**Glycerophosphate**

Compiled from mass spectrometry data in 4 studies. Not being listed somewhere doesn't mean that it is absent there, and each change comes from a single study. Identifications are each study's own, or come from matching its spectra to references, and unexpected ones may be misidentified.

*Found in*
pancreas (Homo sapiens) | 1 study
blood plasma (Homo sapiens) | 1 study
retina (Mus musculus) | 1 study
retinal pigment epithelium (Mus musculus) | 1 study
blood plasma (Mus musculus) | 1 study